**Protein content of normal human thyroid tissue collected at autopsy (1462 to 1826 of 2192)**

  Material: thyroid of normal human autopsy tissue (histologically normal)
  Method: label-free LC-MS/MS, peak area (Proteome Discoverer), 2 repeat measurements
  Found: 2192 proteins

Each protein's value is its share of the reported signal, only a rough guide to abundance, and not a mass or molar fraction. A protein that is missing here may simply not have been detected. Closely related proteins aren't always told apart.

rank,symbol,share (ppm),seen_in
1462,YBX1,20,1/2
1463,PLPBP,20,2/2
1464,LIN7A,20,2/2
1465,PKHD1L1,20,2/2
1466,TXNDC12,20,1/2
1467,BCAP31,20,1/2
1468,MYO6,20,1/2
1469,MROH1,20,2/2
1470,PSMC1,20,2/2
1471,FAM120A,20,2/2
1472,NT5E,20,1/2
1473,SEPTIN9,20,2/2
1474,ACLY,20,2/2
1475,PURB,20,2/2
1476,HSPH1,20,2/2
1477,MTDH,20,2/2
1478,MIX23,20,2/2
1479,SCCPDH,20,1/2
1480,STAT1,20,2/2
1481,CXCL12,20,1/2
1482,GJA10,20,1/2
1483,SNX1,20,2/2
1484,SPTBN2,20,2/2
1485,FARSA,20,2/2
1486,ERMP1,19,2/2
1487,CTSS,19,2/2
1488,NDUFA12,19,1/2
1489,KRT9,19,1/2
1490,GOLPH3,19,1/2
1491,LRPAP1,19,2/2
1492,PF4,19,1/2
1493,TPMT,19,2/2
1494,RBM39,19,2/2
1495,SNX3,19,2/2
1496,TARS1,19,1/2
1497,CAB39,19,1/2
1498,SMG1,19,1/2
1499,PFKFB4,19,2/2
1500,PFKFB3,19,2/2
1501,ABCD3,19,2/2
1502,SLC25A10,19,2/2
1503,DDX6,19,1/2
1504,KHDRBS1,19,2/2
1505,SLC25A29,19,1/2
1506,LAMB2,19,1/2
1507,SLC30A9,19,2/2
1508,SCFD1,19,2/2
1509,NOP56,19,2/2
1510,PREP,18,2/2
1511,GLA,18,2/2
1512,UQCC1,18,1/2
1513,CCS,18,1/2
1514,ANP32E,18,1/2
1515,XPNPEP1,18,2/2
1516,NEB,18,2/2
1517,ATP6V1E1,18,2/2
1518,DCTN2,18,2/2
1519,TSPYL4,18,2/2
1520,PNPT1,18,2/2
1521,PSMD14,18,1/2
1522,DARS2,18,2/2
1523,MARCKS,18,1/2
1524,NPNT,18,2/2
1525,NDUFS8,18,2/2
1526,MRPL53,18,1/2
1527,EPM2AIP1,18,1/2
1528,TMEM11,18,2/2
1529,UQCRB,18,2/2
1530,FAM98B,18,2/2
1531,IGHV4-59,18,1/2
1532,ACSL3,18,2/2
1533,HTATIP2,18,2/2
1534,CACYBP,18,1/2
1535,MRPL11,17,2/2
1536,YKT6,17,2/2
1537,CLIC3,17,2/2
1538,IMPA1,17,2/2
1539,LRBA,17,2/2
1540,ABHD12,17,2/2
1541,GTF2I,17,2/2
1542,ICAM1,17,2/2
1543,PPP2R2A,17,2/2
1544,GMPR2,17,2/2
1545,RBX1,17,1/2
1546,KARS1,17,2/2
1547,RAB21,17,2/2
1548,NAGLU,17,2/2
1549,CCT6B,17,1/2
1550,COA3,17,1/2
1551,CALU,17,1/2
1552,DNM1L,17,2/2
1553,STT3A,17,1/2
1554,FAM3C,17,1/2
1555,PDHA1,17,1/2
1556,EIF2S3,17,1/2
1557,NAPG,16,1/2
1558,RAP2B,16,2/2
1559,EPPK1,16,2/2
1560,S100A13,16,2/2
1561,ANKFY1,16,2/2
1562,IGKV4-1,16,2/2
1563,NIT1,16,2/2
1564,STEAP4,16,2/2
1565,LRP1,16,2/2
1566,RPA3,16,1/2
1567,IGFBP4,16,2/2
1568,ADIRF,16,1/2
1569,C8B,16,2/2
1570,ACTR3B,16,2/2
1571,ACOT13,16,1/2
1572,ALCAM,16,1/2
1573,PPP2R2C,16,2/2
1574,ATP6V1C1,16,2/2
1575,STK24,16,2/2
1576,RBMXL1,16,2/2
1577,SYNE1,16,1/2
1578,GALK1,16,2/2
1579,ALDH18A1,16,2/2
1580,FUCA1,16,1/2
1581,BUB3,16,2/2
1582,EEA1,16,1/2
1583,SNRNP200,16,2/2
1584,PSMA1,16,1/2
1585,FBLL1,16,1/2
1586,FBL,16,1/2
1587,GMDS,16,2/2
1588,SEPTIN10,16,1/2
1589,TWF1,16,2/2
1590,TES,16,2/2
1591,DSG2,15,1/2
1592,NLRX1,15,2/2
1593,CBX3,15,2/2
1594,MOB1B,15,1/2
1595,MYO5B,15,2/2
1596,ADK,15,1/2
1597,EIF3I,15,2/2
1598,PML,15,2/2
1599,BTF3,15,2/2
1600,ESYT2,15,2/2
1601,TMEM126A,15,1/2
1602,NDUFA8,15,1/2
1603,SERPINB9,15,2/2
1604,FECH,15,1/2
1605,NID2,15,2/2
1606,LASP1,15,1/2
1607,MARCHF5,15,2/2
1608,COQ9,15,1/2
1609,FBP2,15,1/2
1610,GLRX,15,1/2
1611,PFKFB2,15,2/2
1612,NADK2,15,1/2
1613,FAAH,15,1/2
1614,FERMT3,15,1/2
1615,CAVIN3,15,2/2
1616,RMDN1,15,2/2
1617,FDPS,14,2/2
1618,GCLC,14,1/2
1619,PDPR,14,1/2
1620,QARS1,14,2/2
1621,MRC1,14,1/2
1622,ENOSF1,14,2/2
1623,PDP1,14,1/2
1624,ASMTL,14,1/2
1625,TBC1D17,14,1/2
1626,C1R,14,1/2
1627,COQ8A,14,2/2
1628,NAE1,14,2/2
1629,GBP1,14,2/2
1630,GBP2,14,2/2
1631,ACTR5,14,1/2
1632,PBXIP1,14,2/2
1633,DYNLT3,14,1/2
1634,PSAT1,14,2/2
1635,RBMXL2,14,2/2
1636,THYN1,14,1/2
1637,UACA,14,2/2
1638,GATD1,14,2/2
1639,CFD,14,1/2
1640,MARCKSL1,14,1/2
1641,COPE,14,1/2
1642,PSMF1,14,1/2
1643,AP1G1,14,2/2
1644,SKP1,14,2/2
1645,ACSS3,14,2/2
1646,NUMA1,14,2/2
1647,GART,14,1/2
1648,SIL1,14,2/2
1649,IMPDH2,14,2/2
1650,PRPSAP2,14,2/2
1651,EIF3F,14,2/2
1652,COASY,13,1/2
1653,MAPK10,13,2/2
1654,MAPK9,13,2/2
1655,ECI2,13,2/2
1656,TNS1,13,2/2
1657,AIP,13,1/2
1658,PEA15,13,2/2
1659,CCDC51,13,1/2
1660,CLEC3B,13,2/2
1661,ELAC2,13,2/2
1662,SRSF7,13,2/2
1663,C2,13,2/2
1664,SNTB2,13,2/2
1665,GLG1,13,2/2
1666,MRPL46,13,2/2
1667,PACSIN3,13,2/2
1668,RMDN3,13,1/2
1669,MAST1,13,1/2
1670,PLOD2,13,2/2
1671,DDX3Y,13,2/2
1672,FUNDC2,13,1/2
1673,EMC2,13,2/2
1674,CAPRIN1,13,1/2
1675,SNX9,13,1/2
1676,ANXA11,13,1/2
1677,HTRA2,13,2/2
1678,WFS1,13,2/2
1679,DNAJB2,13,1/2
1680,RER1,13,2/2
1681,UROD,13,2/2
1682,MANF,13,1/2
1683,NAP1L4,13,1/2
1684,BPNT1,13,1/2
1685,RALY,13,1/2
1686,LIMS1,13,2/2
1687,RRAGC,12,2/2
1688,COPS4,12,2/2
1689,SRSF1,12,1/2
1690,TXNRD1,12,2/2
1691,PPBP,12,2/2
1692,SND1,12,2/2
1693,TIMM50,12,1/2
1694,FAM162A,12,2/2
1695,RHOT1,12,2/2
1696,HSPA12B,12,2/2
1697,SF3A3,12,2/2
1698,NAMPT,12,2/2
1699,MESD,12,2/2
1700,HECTD3,12,2/2
1701,ACP1,12,1/2
1702,ATPAF2,12,1/2
1703,EXOC2,12,2/2
1704,SLC39A14,12,2/2
1705,MFGE8,12,2/2
1706,MATN2,12,1/2
1707,MAPK12,12,2/2
1708,MYLK3,12,2/2
1709,MYLK2,12,2/2
1710,MAPK8,12,2/2
1711,COQ3,12,1/2
1712,CMBL,12,2/2
1713,GGT1,12,2/2
1714,RPL26L1,12,1/2
1715,RPL26,12,1/2
1716,COX20,12,2/2
1717,SUOX,12,1/2
1718,CHMP5,12,1/2
1719,MRPS17,12,2/2
1720,EFTUD2,12,2/2
1721,TGFB1I1,12,1/2
1722,RPL35A,12,1/2
1723,FLOT2,12,1/2
1724,SRSF6,12,1/2
1725,SRSF4,12,1/2
1726,PRKACA,12,1/2
1727,NID1,12,2/2
1728,ATOX1,11,1/2
1729,SNTB1,11,2/2
1730,GORASP2,11,1/2
1731,CIRBP,11,1/2
1732,ERLEC1,11,1/2
1733,NOMO1,11,1/2
1734,NOMO2,11,1/2
1735,GPC4,11,1/2
1736,MRPL44,11,2/2
1737,KYAT3,11,2/2
1738,ADAM10,11,2/2
1739,PITPNA,11,1/2
1740,ARFGEF1,11,2/2
1741,ARFGEF2,11,2/2
1742,MRPL13,11,2/2
1743,NDE1,11,1/2
1744,SYNGR2,11,1/2
1745,HDGFL3,11,2/2
1746,NRAS,11,2/2
1747,LYRM7,11,2/2
1748,NCALD,11,1/2
1749,HPCA,11,1/2
1750,HPCAL1,11,1/2
1751,THBS1,11,1/2
1752,ITPR1,11,2/2
1753,TPP2,11,2/2
1754,SNRPA,11,1/2
1755,PRKACB,11,1/2
1756,NDRG1,11,2/2
1757,CLGN,11,1/2
1758,PC,11,1/2
1759,SULT1A3,11,2/2
1760,RPL10,11,1/2
1761,KTN1,11,1/2
1762,RHOT2,11,2/2
1763,COPG2,11,1/2
1764,SEC11A,11,1/2
1765,PIGT,11,1/2
1766,HABP2,11,1/2
1767,IPO7,11,2/2
1768,PPP5C,11,1/2
1769,PPP2R5C,10,1/2
1770,PPP2R5D,10,1/2
1771,VPS4A,10,1/2
1772,RPS6KA1,10,1/2
1773,RPS6KA3,10,1/2
1774,RPS6KA2,10,1/2
1775,MGAT1,10,1/2
1776,CMPK1,10,1/2
1777,MAPK14,10,2/2
1778,B4GAT1,10,1/2
1779,CSE1L,10,1/2
1780,FLII,10,2/2
1781,ITPR2,10,1/2
1782,HRAS,10,1/2
1783,SMPDL3B,10,1/2
1784,SCAMP2,10,1/2
1785,RMND1,10,1/2
1786,PCYT1A,10,2/2
1787,NFU1,9.9,1/2
1788,NNMT,9.9,2/2
1789,SMAD5,9.8,1/2
1790,SMAD3,9.8,1/2
1791,MRPS27,9.8,2/2
1792,CISD2,9.8,2/2
1793,PPIE,9.7,1/2
1794,TWF2,9.7,1/2
1795,PPP2R2D,9.7,1/2
1796,PDLIM5,9.6,2/2
1797,PAFAH1B1,9.6,1/2
1798,CD163,9.6,2/2
1799,PRKAR2A,9.6,2/2
1800,L2HGDH,9.6,1/2
1801,CRAT,9.6,1/2
1802,BANF1,9.5,1/2
1803,MLKL,9.5,1/2
1804,FAU,9.5,2/2
1805,UBE2I,9.4,1/2
1806,TM9SF4,9.4,1/2
1807,GIMAP4,9.4,2/2
1808,BCAM,9.4,1/2
1809,GFER,9.3,2/2
1810,PTP4A1,9.3,1/2
1811,PTP4A2,9.3,1/2
1812,FKBP3,9.3,1/2
1813,PMPCA,9.3,2/2
1814,ARL3,9.3,1/2
1815,CBX1,9.2,1/2
1816,LCK,9.2,1/2
1817,SRC,9.2,1/2
1818,FYN,9.2,1/2
1819,YES1,9.2,1/2
1820,ARFIP1,9.2,1/2
1821,HARS1,9.1,1/2
1822,HARS2,9.1,1/2
1823,GFPT1,9.1,2/2
1824,ABCE1,9.1,2/2
1825,NUDT4,9.1,1/2
1826,NUDT11,9.1,1/2